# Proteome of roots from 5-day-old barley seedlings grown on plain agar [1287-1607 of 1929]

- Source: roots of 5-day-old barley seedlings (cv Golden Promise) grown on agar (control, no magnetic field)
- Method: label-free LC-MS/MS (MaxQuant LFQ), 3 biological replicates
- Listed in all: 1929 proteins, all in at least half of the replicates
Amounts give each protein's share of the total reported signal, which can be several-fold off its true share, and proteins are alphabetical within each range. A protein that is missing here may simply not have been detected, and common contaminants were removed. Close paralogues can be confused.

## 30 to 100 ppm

| id | protein |
| --- | --- |
| A0A287DUW5 | Uncharacterized protein |
| A0A287DXR7 | Uncharacterized protein |
| A0A287E0R6 | Uncharacterized protein |
| A0A287E0W7 | Uncharacterized protein |
| A0A287E2Q8 | Uncharacterized protein |
| A0A287E422 | Uncharacterized protein |
| A0A287E4A9 | DNA helicase |
| A0A287E4Z8 | Uncharacterized protein |
| A0A287E6K3 | Uncharacterized protein |
| A0A287EE79 | Uncharacterized protein |
| A0A287EJS4 | Uncharacterized protein |
| A0A287EJZ6 | Uncharacterized protein |
| A0A287EWV3 | Uncharacterized protein |
| A0A287F3Q1 | Uncharacterized protein |
| A0A287FKH9 | Uncharacterized protein |
| A0A287FMM7 | Uncharacterized protein |
| A0A287FMN2 | Flavin-containing monooxygenase |
| A0A287FS53 | Uncharacterized protein |
| A0A287FWX3 | Uncharacterized protein |
| A0A287G411 | DNA helicase |
| A0A287G6S2 | Uncharacterized protein |
| A0A287G8X6 | Amidophosphoribosyltransferase |
| A0A287GDA0 | Uncharacterized protein |
| A0A287GI21 | Uncharacterized protein |
| A0A287GJC4 | Uncharacterized protein |
| A0A287GJR4 | Uncharacterized protein |
| A0A287GKC1 | Uncharacterized protein |
| A0A287GKH4 | Uncharacterized protein |
| A0A287GLZ4 | Uncharacterized protein |
| A0A287GZD4 | Uncharacterized protein |
| A0A287H107 | Uncharacterized protein |
| A0A287H5Z2 | Lon protease homolog, mitochondrial |
| A0A287HCV8 | Uncharacterized protein |
| A0A287HHJ3 | Pectin acetylesterase |
| A0A287HHT3 | Uncharacterized protein |
| A0A287HI13 | Uncharacterized protein |
| A0A287HLD8 | Uncharacterized protein |
| A0A287HMM0 | Uncharacterized protein |
| A0A287HND5 | Uncharacterized protein |
| A0A287HPI3 | SUMO-activating enzyme subunit |
| A0A287HTA9 | Chlorophyll a-b binding protein, chloroplastic |
| A0A287HUA7 | Uncharacterized protein |
| A0A287HWS1 | Uncharacterized protein |
| A0A287I4I9 | (S)-2-hydroxy-acid oxidase |
| A0A287I726 | Uncharacterized protein |
| A0A287I7P3 | Uncharacterized protein |
| A0A287I9H2 | Uncharacterized protein |
| A0A287IBA8 | Acyl-[acyl-carrier-protein] desaturase |
| A0A287IBC4 | Uncharacterized protein |
| A0A287IL70 | Uncharacterized protein |
| A0A287INW2 | Uncharacterized protein |
| A0A287IRL1 | Uncharacterized protein |
| A0A287IT52 | Uncharacterized protein |
| A0A287IVK8 | Phenylalanine ammonia-lyase |
| A0A287IX00 | Uncharacterized protein |
| A0A287IXZ5 | Uncharacterized protein |
| A0A287JEP8 | RCC1-like domain-containing protein |
| A0A287JGV4 | Uncharacterized protein |
| A0A287JML6 | Clathrin light chain |
| A0A287JQT0 | Uncharacterized protein |
| A0A287K2P8 | Uncharacterized protein |
| A0A287KAP5 | Uncharacterized protein |
| A0A287KEP7 | Uncharacterized protein |
| A0A287KF14 | Ubiquitin carboxyl-terminal hydrolase |
| A0A287KKB5 | Uncharacterized protein |
| A0A287KSU3 | Peroxiredoxin |
| A0A287KT66 | Cysteine proteinase inhibitor |
| A0A287KTZ0 | Uncharacterized protein |
| A0A287KXV3 | Uncharacterized protein |
| A0A287KYN3 | DNA helicase |
| A0A287L123 | Uncharacterized protein |
| A0A287L2W6 | Protein YIPF |
| A0A287L4J2 | Uncharacterized protein |
| A0A287L4T1 | Beta-adaptin-like protein |
| A0A287L5I7 | Carbonic anhydrase |
| A0A287LCN4 | Serine/threonine-protein phosphatase |
| A0A287LDK3 | Uncharacterized protein |
| A0A287LVT6 | Uncharacterized protein |
| A0A287M216 | Uncharacterized protein |
| A0A287M5B5 | Uncharacterized protein |
| A0A287MBI6 | AP-4 complex subunit epsilon |
| A0A287MC71 | Uncharacterized protein |
| A0A287MEF0 | Uncharacterized protein |
| A0A287MGR1 | Uncharacterized protein |
| A0A287MM76 | Uncharacterized protein |
| A0A287MMC7 | Uncharacterized protein |
| A0A287MPQ9 | Uncharacterized protein |
| A0A287MXJ1 | Uncharacterized protein |
| A0A287N3D1 | Glutamine synthetase |
| A0A287N434 | Uncharacterized protein |
| A0A287N7K9 | Uncharacterized protein |
| A0A287NB21 | ER membrane protein complex subunit 10 |
| A0A287NMB4 | Uncharacterized protein |
| A0A287NP03 | Uncharacterized protein |
| A0A287NP77 | Xyloglucan endotransglucosylase/hydrolase |
| A0A287NSG0 | Inositol-1-monophosphatase |
| A0A287NZ37 | Uncharacterized protein |
| A0A287P2Y9 | Uncharacterized protein |
| A0A287P359 | Uncharacterized protein |
| A0A287P854 | Uncharacterized protein |
| A0A287P8I4 | Uncharacterized protein |
| A0A287P9B4 | Uncharacterized protein |
| A0A287PA40 | Uncharacterized protein |
| A0A287PC87 | Uncharacterized protein |
| A0A287PG13 | Uncharacterized protein |
| A0A287PKJ3 | Uncharacterized protein |
| A0A287PQG2 | Uncharacterized protein |
| A0A287PUC1 | Uncharacterized protein |
| A0A287PUD3 | Uncharacterized protein |
| A0A287PV37 | Uncharacterized protein |
| A0A287PVH4 | Uncharacterized protein |
| A0A287PWF1 | Uncharacterized protein |
| A0A287Q0F0 | rRNA N-glycosidase |
| A0A287Q2X6 | Alanine--tRNA ligase |
| A0A287Q4H7 | Uncharacterized protein |
| A0A287Q838 | Uncharacterized protein |
| A0A287QCX0 | Uncharacterized protein |
| A0A287QJ19 | Uncharacterized protein |
| A0A287QPZ3 | Uncharacterized protein |
| A0A287QRM1 | Uncharacterized protein |
| A0A287QRY6 | Eukaryotic translation initiation factor 5A |
| A0A287QTB3 | Uncharacterized protein |
| A0A287QXJ4 | Long-chain-fatty-acid--CoA ligase |
| A0A287QXL1 | Uncharacterized protein |
| A0A287QYX6 | Uncharacterized protein |
| A0A287R1L5 | Beta-galactosidase |
| A0A287R3Z9 | Uncharacterized protein |
| A0A287R628 | Uncharacterized protein |
| A0A287R8K8 | Uncharacterized protein |
| A0A287R987 | Uncharacterized protein |
| A0A287RGC8 | Uncharacterized protein |
| A0A287RSM2 | Uncharacterized protein |
| A0A287RWM9 | Uncharacterized protein |
| A0A287S060 | NEDD8-activating enzyme E1 regulatory subunit |
| A0A287S263 | Uncharacterized protein |
| A0A287S6Q3 | Uncharacterized protein |
| A0A287S930 | Uncharacterized protein |
| A0A287SPR4 | Cellulose synthase |
| A0A287SVP4 | Uncharacterized protein |
| A0A287SW74 | Uncharacterized protein |
| A0A287SWF2 | Uncharacterized protein |
| A0A287T394 | Uncharacterized protein |
| A0A287T4Z9 | Uncharacterized protein |
| A0A287T5D9 | Uncharacterized protein |
| A0A287T748 | Pentatricopeptide repeat-containing protein-mitochondrial domain-containing protein |
| A0A287TGY6 | Uncharacterized protein |
| A0A287TI08 | Protein arginine N-methyltransferase |
| A0A287TI29 | Uncharacterized protein |
| A0A287TWU5 | Uncharacterized protein |
| A0A287U373 | Uncharacterized protein |
| A0A287U471 | Uncharacterized protein |
| A0A287U922 | Eukaryotic translation initiation factor 2A |
| A0A287U992 | Uncharacterized protein |
| A0A287UBS9 | Uncharacterized protein |
| A0A287UBZ4 | Uncharacterized protein |
| A0A287UEC8 | Ubiquitin carboxyl-terminal hydrolase |
| A0A287UKS8 | Uncharacterized protein |
| A0A287URB5 | Uncharacterized protein |
| A0A287UVI1 | Uncharacterized protein |
| A0A287V1L8 | Uncharacterized protein |
| A0A287V8X8 | Uncharacterized protein |
| A0A287VL91 | Uncharacterized protein |
| A0A287VXN7 | Uncharacterized protein |
| A0A287VZ33 | Uncharacterized protein |
| A0A287W0U0 | Uncharacterized protein |
| A0A287W1E7 | Uncharacterized protein |
| A0A287W1I6 | Uncharacterized protein |
| A0A287W4R8 | Uncharacterized protein |
| A0A287W7W8 | Uncharacterized protein |
| A0A287WL21 | DUF7725 domain-containing protein |
| A0A287WLD8 | Uncharacterized protein |
| A0A287WLW1 | Uncharacterized protein |
| A0A287WSM2 | Uncharacterized protein |
| A0A287WU00 | Uncharacterized protein |
| A0A287WY19 | Reticulon-like protein |
| A0A287WZ29 | Uncharacterized protein |
| A0A287WZ92 | Uncharacterized protein |
| A0A287X1F5 | Uncharacterized protein |
| A0A287X1U3 | Uncharacterized protein |
| A0A287X1U8 | Uncharacterized protein |
| A0A287X351 | Uncharacterized protein |
| A0A287X4M9 | Acyl-coenzyme A oxidase |
| A0A287X604 | Glycosyltransferase |
| A0A287X798 | Uncharacterized protein |
| A0A287X9G9 | Uncharacterized protein |
| A0A287XAB9 | Uncharacterized protein |
| A0A287XKV5 | Glycosyltransferases |
| A0A287XKW2 | Uncharacterized protein |
| A0A287XKY4 | Glutathione synthetase |
| A0A287XWS5 | Uncharacterized protein |
| A0A287Y0Z6 | Uncharacterized protein |
| AGP-S1b | Glucose-1-phosphate adenylyltransferase |
| atp4 | ATP synthase subunit 4 |
| cob | Uncharacterized protein |
| cox2 | Cytochrome c oxidase subunit 2 |
| E5F4N4 | acyl-CoA hydrolase |
| EIF6 | Eukaryotic translation initiation factor 6 |
| F2CQ08 | lactoylglutathione lyase |
| F2CQ61 | H/ACA ribonucleoprotein complex subunit |
| F2CQV6 | Annexin |
| F2CQX6 | Thioredoxin reductase |
| F2CS12 | Predicted protein |
| F2CS93 | Glutathione synthetase |
| F2CSF1 | glycerophosphodiester phosphodiesterase |
| F2CTK8 | Predicted protein |
| F2CUI4 | Predicted protein |
| F2CUU1 | cysteine desulfurase |
| F2CWH1 | Predicted protein |
| F2CWR0 | Formate dehydrogenase, mitochondrial |
| F2CWX2 | hydroxyacylglutathione hydrolase |
| F2CZ53 | Predicted protein |
| F2D114 | Predicted protein |
| F2D460 | Chlorophyll a-b binding protein, chloroplastic |
| F2D5T2 | Predicted protein |
| F2D6A6 | COP9 signalosome complex subunit 2 |
| F2D9D7 | Predicted protein |
| F2DA40 | Terpene cyclase/mutase family member |
| F2DAB2 | Serine-threonine kinase receptor-associated protein |
| F2DDD1 | glucan endo-1,3-beta-D-glucosidase |
| F2DDX8 | Endoglucanase |
| F2DEE1 | Germin-like protein |
| F2DI09 | V-type proton ATPase subunit F |
| F2DI47 | Predicted protein |
| F2DID2 | Peroxidase |
| F2DIZ2 | Oxygen-dependent coproporphyrinogen-III oxidase, chloroplastic |
| F2DLH6 | Small nuclear ribonucleoprotein Sm D1 |
| F2DMF6 | Zeta-carotene desaturase |
| F2DMW2 | Predicted protein |
| F2DMW4 | L-ascorbate oxidase |
| F2DPX6 | Predicted protein |
| F2DR15 | Predicted protein |
| F2DR57 | Protein TIC 40, chloroplastic |
| F2DS44 | Predicted protein |
| F2DSZ6 | Predicted protein |
| F2DT12 | Signal recognition particle subunit SRP68 |
| F2DV67 | Predicted protein |
| F2DWC8 | Predicted protein |
| F2DXD9 | Predicted protein |
| F2DYA4 | non-specific serine/threonine protein kinase |
| F2E023 | GDP-L-fucose synthase |
| F2E093 | Predicted protein |
| F2E110 | Predicted protein |
| F2E1T0 | Large ribosomal subunit protein uL5c |
| F2E2V8 | Predicted protein |
| F2E306 | Predicted protein |
| F2E3X1 | Predicted protein |
| F2E474 | Ubiquitin carboxyl-terminal hydrolase |
| F2E564 | non-specific serine/threonine protein kinase |
| F2E693 | Predicted protein |
| F2E6J2 | Sucrose synthase |
| F2E704 | Predicted protein |
| F2E7W9 | Predicted protein |
| F2E9L2 | Predicted protein |
| F2EFB3 | Predicted protein |
| F2EGN2 | GrpE protein homolog |
| F2EHT0 | Predicted protein |
| F2EJL5 | Predicted protein |
| F2EK02 | Predicted protein |
| F2ELG2 | tRNA (guanine(46)-N(7))-methyltransferase |
| J7GHS0 | Fructan-fructan 1-fructosyltransferase |
| LOC123401245 | Similar to A. thaliana protein BAB01483 similar |
| LOC123402839 | Sulfotransferase |
| LOC123430924 | Predicted protein |
| LOC123443883 | Pentacotripeptide-repeat region of PRORP domain-containing protein |
| LOC123449364 | Predicted protein |
| LOC123450668 | Predicted protein |
| LOC123451915 | DnaJ homolog subfamily C member 2 |
| LSM3 | U6 snRNA-associated Sm-like protein LSm3 |
| M0UG52 | Protein transport protein SEC23 |
| M0UJI9 | Lipocalin/cytosolic fatty-acid binding domain-containing protein |
| M0UJR6 | Uncharacterized protein |
| M0US99 | Uncharacterized protein |
| M0UXL2 | Uncharacterized protein |
| M0V059 | 4-coumarate--CoA ligase |
| M0V1W1 | Peptidylprolyl isomerase |
| M0V589 | Uncharacterized protein |
| M0V6P7 | Uncharacterized protein |
| M0VAT5 | Aminotransferase class I/classII large domain-containing protein |
| M0VB20 | Glutathione transferase |
| M0VB86 | Uncharacterized protein |
| M0VDQ5 | Uncharacterized protein |
| M0VLU4 | Uncharacterized protein |
| M0VMD0 | Uncharacterized protein |
| M0VNQ2 | adenylyl-sulfate reductase (glutathione) |
| M0VRE1 | Uncharacterized protein |
| M0VXA8 | Uncharacterized protein |
| M0W7Y4 | Uncharacterized protein |
| M0WBJ1 | Uncharacterized protein |
| M0WEB8 | Protein kinase domain-containing protein |
| M0WI23 | Uncharacterized protein |
| M0WX05 | Uncharacterized protein |
| M0X229 | Arogenate dehydratase |
| M0X5W2 | HMA domain-containing protein |
| M0X719 | GDSL esterase/lipase |
| M0XA42 | RNA helicase |
| M0XC90 | Uncharacterized protein |
| M0XEJ4 | Uncharacterized protein |
| M0XFQ8 | GTP cyclohydrolase II domain-containing protein |
| M0XH80 | 26S proteasome non-ATPase regulatory subunit 1 homolog |
| M0XJP5 | Uncharacterized protein |
| M0XKG5 | RuvB-like helicase |
| M0XMW5 | Uncharacterized protein |
| M0XW13 | Uncharacterized protein |
| M0Y5J8 | Uncharacterized protein |
| M0YAL0 | Uncharacterized protein |
| M0YJU4 | Uncharacterized protein |
| M0YM33 | Uncharacterized protein |
| M0YPY5 | Ferredoxin--NADP reductase, chloroplastic |
| M0YTF7 | Haloacid dehalogenase-like hydrolase domain-containing protein 3 |
| M0YTQ5 | Glycosyltransferase |
| M0YX56 | Uncharacterized protein |
| M0YZK1 | non-specific serine/threonine protein kinase |
| M0Z1Y6 | Methyltransferase |
| M0Z5I3 | Signal peptidase I |
| M0Z7C1 | Uncharacterized protein |
| M0ZAM5 | S-adenosylmethionine synthase |
| M0ZAT8 | E1 ubiquitin-activating enzyme |
| M0ZC19 | Uncharacterized protein |
| MCM7 | DNA replication licensing factor MCM7 |
| PFK | ATP-dependent 6-phosphofructokinase |
| Rpr1 | Predicted protein |